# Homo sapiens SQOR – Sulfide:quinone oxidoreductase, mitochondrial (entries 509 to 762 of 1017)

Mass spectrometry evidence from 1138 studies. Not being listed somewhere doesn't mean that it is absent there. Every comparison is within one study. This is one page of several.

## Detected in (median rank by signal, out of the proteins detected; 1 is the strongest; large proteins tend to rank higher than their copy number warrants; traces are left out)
  leukocytes: #600 of 880 (1 study)
  KBM-7 cells: #1800 of 7500 (1 study)
  HUVEC: #1600 of 6300 (6 studies, 760 to 2100)
  Jurkat cells: #1600 of 6300 (16 studies, middle half 1400 to 1800)
  endometrial organoids: #670 of 1100 (1 study)
  heart: #1300 of 4200 (3 studies, 1100 to 1600)
  intestine: #1000 of 2400 (2 studies, 590 to 1400)
  PC-3 and PC-3M cells: #1100 of 2600 (1 study)
  seminal vesicle: #890 of 1800 (1 study)
  RPE1 cells: #1300 of 3800 (4 studies, 580 to 1900)
  maternal-fetal contact region: #730 of 1200 (1 study)
  iPSC-derived retinal pigment epithelium: #1800 of 7600 (1 study)
  H1299 cells: #1800 of 7300 (3 studies, 1700 to 2800)
  carotid artery: #990 of 2200 (1 study)
  MCF-7 cells: #1500 of 4600 (28 studies, middle half 1200 to 2200)
  duodenum: #780 of 1300 (2 studies, 750 to 810)
  HaCaT cells (Homo sapiens with Human alphaherpesvirus 1): #1600 of 5800 (1 study)
  Huh7 cells (Homo sapiens with MERS coronavirus): #1800 of 6900 (1 study)
  blood: #1300 of 3400 (1 study)
  CaOV3 cells: #1500 of 5000 (1 study)
  RT-112 cells: #1100 of 2600 (1 study)
  paraganglioma: #1300 of 3500 (1 study)
  SGBS preadipocytes: #1100 of 2600 (1 study)
  surgical drain fluid: #910 of 1700 (1 study)
  HEK293 Flp-In cells: #2000 of 8400 (1 study)
  placenta: #1100 of 2500 (1 study)
  bone marrow leukemic blasts: #1000 of 2200 (1 study)
  2102Ep cells: #1300 of 3200 (1 study)
  skin tumor: #1800 of 6500 (1 study)
  lung airway cells: #870 of 1500 (1 study)
  adrenal gland: #1800 of 6300 (3 studies, 1000 to 2000)
  colon cancer cells: #1800 of 6100 (1 study)
  RKO cells: #1800 of 6500 (6 studies, 1100 to 2500)
  MOLT-16 cells: #1300 of 3400 (1 study)
  ARPE-19 cells: #1900 of 6600 (2 studies, 1700 to 2000)
  lymphoma cell lines: #2200 of 9100 (1 study)
  skeletal muscle: #1500 of 4200 (5 studies, 900 to 2000)
  testis: #1500 of 3900 (2 studies, 1300 to 1600)
  endometrial stromal cells: #840 of 1300 (1 study)
  MIA PaCa-2 cells: #1800 of 6100 (9 studies, middle half 1500 to 2400)
  Caco-2 cells: #1700 of 5200 (3 studies, 1300 to 2200)
  NCI-H660 cells: #2300 of 9500 (1 study)
  olfactory bulb: #1400 of 3300 (1 study)
  spleen: #1400 of 3200 (1 study)
  DLD-1 cells: #1600 of 4200 (8 studies, middle half 1300 to 2000)
  pheochromocytoma cells: #1500 of 3600 (1 study)
  HCT116 cells: #1900 of 5800 (27 studies, middle half 1600 to 2300)
  ME-1 cells: #1900 of 5800 (1 study)
  AMO-1 cells: #1600 of 3900 (2 studies, 1500 to 1700)
  triple-negative breast cancer cells: #1200 of 2300 (1 study)
  Flp-In T-REx 293 cells: #2300 of 8300 (1 study)
  OECM-1 cells: #2100 of 6700 (1 study)
  HT-1080 cells: #1800 of 5000 (5 studies, 1000 to 2700)
  glioblastoma stem cells: #1300 of 2500 (1 study)
  gastric tumor stroma: #1000 of 1500 (1 study)
  NCI-H838 cells: #1500 of 3100 (1 study)
  cultured adipocytes: #2000 of 6000 (1 study)
  SK-BR-3 cells: #1800 of 4400 (2 studies, 1600 to 1900)
  MOLT-4 cells: #2000 of 5600 (2 studies, 1900 to 2100)
  choroid plexus organoids: #2200 of 6300 (1 study)
  glioblastoma tumor: #1500 of 3100 (1 study)
  interventricular septum: #2000 of 5400 (1 study)
  Huh7 cells (Homo sapiens with SARS coronavirus): #2200 of 6500 (1 study)
  left ventricle myocardium: #1500 of 2700 (2 studies, 1200 to 1800)
  astrocytes (Homo sapiens with Human immunodeficiency virus 1 with Severe acute respiratory syndrome coronavirus 2): #2100 of 5600 (1 study)
  mural thrombus: #1200 of 1700 (1 study)
  astrocytes (Homo sapiens with Severe acute respiratory syndrome coronavirus 2): #2200 of 5600 (1 study)
  MEG-01 cells: #2500 of 7300 (2 studies, 930 to 4000)
  astrocytes: #1800 of 4000 (2 studies, 1600 to 2000)
  HMy2.C1R cells: #2600 of 7700 (1 study)
  osteosarcoma cells: #2500 of 7100 (1 study)
  myocardium: #1600 of 2800 (1 study)
  thymus: #1600 of 3100 (1 study)
  brainstem: #1900 of 4000 (1 study)
  A431/CCKBR cells: #1800 of 3500 (1 study)
  HMEC-1 cells: #1700 of 3300 (1 study)
  right ventricle myocardium: #1500 of 2600 (1 study)
  white matter: #2200 of 5200 (2 studies, 860 to 3500)
  KGN cells: #2000 of 4600 (2 studies)
  BT-549 cells: #2500 of 7000 (3 studies, 920 to 3000)
  pancreatic stroma: #1400 of 2000 (1 study)
  high-grade glioma: #2100 of 4600 (1 study)
  LPS141 cells: #2500 of 6600 (1 study)
  PANC-1 and stellate cell co-culture: #1400 of 2000 (1 study)
  DAOY cells: #2400 of 5900 (2 studies, 1900 to 2900)
  pancreatic β-like cell spheroids: #1500 of 2400 (1 study)
  LM3 cells: #2300 of 5300 (1 study)
  H460 cells: #1700 of 3000 (1 study)
  WM239A cells: #2700 of 7200 (1 study)
  BT40 cells: #2200 of 4600 (1 study)
  SUIT-2 cells: #1700 of 2500 (1 study)
  diffuse intrinsic pontine glioma cells: #2100 of 3800 (1 study)
  Kasumi-1 cells: #2400 of 5200 (2 studies)
  SW480 cells: #2800 of 6900 (7 studies, 1100 to 3600)
  OPM-2 cells: #3100 of 8100 (1 study)
  prostate tumor orthograft (Homo sapiens with Mus musculus): #1800 of 3000 (1 study)
  HK-2 cells (Homo sapiens with Severe acute respiratory syndrome coronavirus 2): #2300 of 4300 (1 study)
  DKFZ-BT40 cells: #2600 of 5600 (1 study)
  SK-N-BE(2) cells: #3100 of 7600 (1 study)
  frontal cortex: #2300 of 4100 (3 studies, 1800 to 4300)
  A1847 cells: #2400 of 4400 (1 study)
  prefrontal cortex: #3400 of 8500 (1 study)
  cardiac organoids: #3000 of 6600 (1 study)
  bone marrow mesenchymal progenitor cells: #2200 of 3500 (1 study)
  epithelial cells: #2000 of 2900 (1 study)
  RC-K8 cells: #3300 of 7800 (1 study)
  parietal cortex: #2300 of 3700 (1 study)
  cerebral organoids: #3300 of 7800 (1 study)
  embryoid bodies: #3600 of 9000 (1 study)
  1321N1 cells: #3900 of 11000 (1 study)
  lentoid bodies: #3600 of 8700 (1 study)
  placental villi: #2200 of 3200 (1 study)
  H4 cells: #2800 of 5100 (1 study)
  VCaP cells: #3200 of 6300 (2 studies, 2200 to 4100)
  KYSE-270 cells: #3600 of 8300 (1 study)
  Ishikawa cells: #3300 of 6800 (1 study)
  143B cells: #2800 of 4500 (1 study)
  T-REx-293 cells: #3900 of 8900 (1 study)
  cerebral cortex: #3100 of 5600 (3 studies, 3100 to 3500)
  substantia nigra: #2900 of 5000 (2 studies, 2900 to 3000)
  pluripotent stem cells: #3100 of 5600 (1 study)
  temporal cortex: #3100 of 5300 (1 study)
  sperm: #3000 of 5000 (4 studies, 2000 to 3800)
  hippocampus: #2700 of 4100 (1 study)
  embryonic stem cells: #4000 of 9000 (1 study)
  SK-N-SH cells (Homo sapiens with Severe acute respiratory syndrome coronavirus 2): #2900 of 4600 (1 study)
  glioma stem cells: #3900 of 8500 (2 studies, 2600 to 5200)
  A375 cells: #3900 of 8100 (3 studies, 2400 to 4800)
  NCI-H1975 cells: #3200 of 5500 (2 studies, 1100 to 5400)
  HEK293T cells: #4200 of 9100 (4 studies, 3800 to 5000)
  cortical organoids: #3100 of 4800 (1 study)
  granulosa cells: #3400 of 5700 (1 study)
  OVCAR-8 cells: #3600 of 6300 (2 studies, 3500 to 3700)
  22Rv1 cells: #3400 of 5600 (6 studies, 780 to 3900)
  medulloblastoma: #4000 of 7700 (2 studies, 2900 to 5100)
  Ewing sarcoma xenograft tumors (Homo sapiens with Mus musculus): #3500 of 5600 (1 study)
  JeKo-1 cells: #3600 of 5500 (1 study)
  iPSC-derived endothelial cells: #4000 of 6700 (1 study)
  K029A cells: #3900 of 6600 (1 study)
  HEK293 cells: #4100 of 7200 (11 studies, middle half 2800 to 4600)
  SK-MEL-2 cells: #3900 of 6600 (1 study)
  brain: #3900 of 6300 (1 study)
  U2OS cells: #4900 of 8700 (3 studies, 2600 to 5300)
  HAP1 cells: #4500 of 7200 (5 studies, 4000 to 5500)
  Merkel cell carcinoma xenograft tumor (Homo sapiens with Mus musculus): #5500 of 11000 (1 study)
  induced pluripotent stem cells: #4700 of 7100 (1 study)
  medulloblastoma tumor: #5200 of 8300 (1 study)
  OCI-Ly1 cells: #5100 of 7900 (1 study)
  SH-SY5Y cells: #5400 of 8400 (1 study)

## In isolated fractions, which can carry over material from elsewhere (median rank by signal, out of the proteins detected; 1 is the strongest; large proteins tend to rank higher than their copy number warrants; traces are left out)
  trophectoderm stem cells, nanovesicles: #41 of 2100 (1 study)
  LNCaP cells, extracellular vesicles: #100 of 3800 (1 study)
  trophectoderm stem cells, cell surface: #57 of 1000 (1 study)
  glomerulus, cellular fraction: #87 of 2300 (1 study)
  MCF-12F cells, mitochondria: #85 of 2100 (1 study)
  gastric mucus, mucus: #59 of 970 (1 study)
  glioblastoma cells, mitochondria-associated membranes: #220 of 7500 (1 study)
  PANC-1 cells, cell surface: #97 of 1400 (1 study)
  skin, amyloid fibril extract: #110 of 1900 (1 study)
  kidney tubulointerstitium, cellular fraction: #130 of 2000 (1 study)
  engineered vascular tissue, soluble extract: #270 of 8100 (1 study)
  DOK cells, migrasomes: #140 of 2300 (1 study)
  pancreatic stellate cells, cell surface: #130 of 1800 (1 study)
  engineered vascular tissue, ECM-enriched extract (guanidine): #280 of 7800 (1 study)
  HCT116 cells, mitochondria: #150 of 1900 (2 studies, 120 to 170)
  fibroblasts, mitochondria: #170 of 2300 (1 study)
  pancreatic cancer cell lines, nucleus: #210 of 2800 (1 study)
  MOLM-13 cells, mitochondria: #190 of 2100 (1 study)
  brain microvessels, microvessels: #160 of 1600 (1 study)
  cerebral cortex, microvessels: #340 of 6100 (1 study)
  foreskin fibroblasts, cytoplasm: #360 of 5900 (1 study)
  PC-3 cells, membranes: #330 of 4600 (1 study)
  Caco-2 cells, membranes: #260 of 2600 (1 study)
  fibroblasts, organelles (Homo sapiens with Murine respirovirus): #440 of 6700 (1 study)
  MDA-MB-231 cells, mitochondria: #260 of 2100 (1 study)
  liver, low-speed pellet: #340 of 3600 (1 study)
  T47D cells, mitochondria: #280 of 2100 (1 study)
  umbilical vein endothelial cells, mitochondria: #330 of 2900 (1 study)
  fibroblasts, organelles: #510 of 6700 (1 study)
  N/TERT keratinocytes, cell surface: #340 of 2800 (1 study)
  PNT2 cells, membranes: #360 of 3000 (1 study)
  16HBE14o- cells, microvesicles: #420 of 3800 (1 study)
  bronchial epithelial cells, mucus: #430 of 4000 (1 study)
  BEAS-2B cells, cytoplasm: #440 of 3800 (1 study)
  metastatic melanoma tissue, extracellular vesicles: #560 of 6000 (1 study)
  liver, microsomes: #470 of 3800 (1 study)
  IMR-90 cells, lysosomes: #280 of 1300 (1 study)
  fibroblasts, nucleus (Homo sapiens with Murine respirovirus): #630 of 6600 (1 study)
  plasma cells, cell surface: #470 of 3500 (1 study)
  MIA PaCa-2 cells, cell surface: #310 of 1300 (1 study)
  THP-1 macrophages, lipid droplets: #340 of 1600 (1 study)
  pancreatic cancer cell lines, cell surface: #510 of 3600 (1 study)
  lung, soluble fraction: #410 of 2300 (1 study)
  umbilical vein endothelial cells, mitochondria (Homo sapiens with Acinetobacter baumannii): #450 of 2600 (1 study)
  RPMI 8226 cells, cell surface: #500 of 2900 (2 studies, 430 to 560)
  SK-BR-3 cells, membranes: #460 of 2500 (1 study)
  MCF7 cells, membrane and organelle fraction: #400 of 1800 (1 study)
  trophectoderm stem cells, extracellular vesicles: #440 of 2300 (1 study)
  carotid atherosclerotic plaque, extracellular vesicles: #310 of 1100 (1 study)
  fibroblasts, nucleus: #780 of 6600 (1 study)
  blood plasma, extracellular vesicles: #500 of 2700 (2 studies, 320 to 680)
  H1299 cells, nuclear inclusions: #560 of 3300 (1 study)
  adipocytes, mitochondria: #440 of 2000 (1 study)
  nasal epithelial cells, mucus: #660 of 4000 (1 study)
  MM.1S cells, cell surface: #570 of 2900 (1 study)
  fibroblasts, mitochondria-enriched membranes: #600 of 3100 (1 study)
  lung, extracellular vesicles: #480 of 1800 (1 study)
  PC-3 cells, extracellular vesicles: #690 of 3600 (1 study)
  virions (Human betaherpesvirus 5 with Homo sapiens): #560 of 2300 (2 studies, 530 to 580)
  myeloma plasma cells, cell surface: #530 of 2000 (1 study)
  HepG2 cells, mitochondria: #500 of 1700 (1 study)
  appendix, lysosome-enriched fraction: #580 of 2100 (1 study)
  kidney organoids, extracellular matrix: #770 of 3500 (1 study)
  hippocampus, lysis buffer extract: #880 of 4300 (1 study)
  vascular smooth muscle cells, extracellular vesicles: #840 of 3900 (1 study)
  HCT116 cells, nucleus: #930 of 4700 (1 study)
  BEAS-2B cells, nucleus: #840 of 3600 (1 study)
  HEK293 cells, mitochondria: #1000 of 5000 (2 studies, 830 to 1200)
  MDA-MB-231 cells, membranes: #980 of 4300 (1 study)
  myoblasts, membranes: #830 of 3000 (1 study)
  retina, lysis buffer extract: #1100 of 4400 (1 study)
  AMO-1 cells, cell surface: #950 of 3400 (1 study)
  A549 cells, late endosomes (Homo sapiens with Influenza A virus): #1400 of 7200 (1 study)
  IMR-90 cells, insoluble fraction: #1400 of 7300 (1 study)
  MDA-MB-231 cells, nucleus: #1100 of 4600 (1 study)
  iPSC-derived cardiac fibroblast matrix, decellularized extracellular matrix: #1300 of 5700 (1 study)
  16HBE14o- cells, microvesicles (Homo sapiens with Mycobacteroides abscessus): #1200 of 4500 (1 study)
  A549 cells, early endosomes (Homo sapiens with Influenza A virus): #1600 of 7400 (1 study)
  retina, RIPA buffer extract: #1300 of 4600 (1 study)
  IMR-90 cells, soluble fraction: #2100 of 7100 (1 study)

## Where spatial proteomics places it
  mitochondrion: U2OS cells, NCI-H1568 cells, NCI-H1975 cells, NCI-H2009 cells, NCI-H727 cells, Flp-In 293 cells, MRC-5 cells, fibroblasts, THP-1 cells, A549 cells

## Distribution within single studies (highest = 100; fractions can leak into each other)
  biliary tract cancer cell lines 100, kidney cancer cell lines 100, thyroid cancer cells 88, upper aerodigestive tract cancer cell lines 85, down to autonomic ganglia cancer cell lines 13
  HCC1954 cells 100, HCC70 cells 97, HCC1937 cells 96, SK-BR-3 cells 56, down to HCC1569 cells 39
  SUM149PT cells 100, HCC1419 cells 95, HCC1143 cells 78, T47D cells 62, down to CAL-51 cells 22
  MDA-MB-453 cells 100, MDA-MB-468 cells 40, HCC1937 cells 39, MDA-MB-231 cells 30, down to BT-549 cells 17
  Kupffer cells 100, hepatocytes 81, hepatic stellate cells 26, liver sinusoidal endothelial cells 9
  foreskin fibroblasts 100, induced pluripotent stem cells 7, embryoid bodies 6
  HT-29 cells 100, RKO cells 50, induced pluripotent stem cells 15
  foreskin fibroblasts 100, embryoid bodies 13, embryonic stem cells 11
  foreskin fibroblasts 100, embryoid bodies 14, embryonic stem cells 12
  Caki-2 cells 100, A-498 cells 89, ACHN cells 56, Caki-1 cells 3
  TOM-1 cells cell surface 100, EBV B lymphoblastoid cells cell surface 48, SEM cells cell surface 12
  HCC1937 cells 100, BT-20 cells 69, MDA-MB-415 cells 65, T47D cells 51, down to MCF7 cells 12
  U-937 cells 100, OCI-AML2 cells 93, SKM-1 cells 70, PL-21 cells 46, down to HEL92.1.7 cells 1
  RPMI-7951 cells 100, G-361 cells 63, SK-MEL-1 cells 34, A375 cells 19, down to SH-4 cells 1
  TALL-104 cells 100, COG-LL-394h cells 82, CCRF-SB cells 69, COG-LL-356h cells 62, down to SUP-B15 cells 6
  SU.86.86 cells 100, KYSE-270 cells 2, TT cells 1
  foreskin fibroblasts 100, 2102Ep cells 5
  lung alveoli 100, mature scar 47, fibroblastic foci 20
  HUVEC 100, iPSC-derived endothelial cells 8
  fractions of trophectoderm stem cells: nanovesicles 100, whole 24, extracellular vesicles 10
  CAL-33 cells 100, Jurkat cells 28, SK-N-AS cells 7, HEK293T cells 6
  stromal vascular fraction 100, white adipose tissue 42, adipocytes 34
  RPE1 cells 100, HCT116 cells 26, U2OS cells 10, HEK293T cells 6
  PLC/PRF/5 cells 100, HLE cells 77, HLF cells 73, SNU-387 cells 44, down to SNU-182 cells 1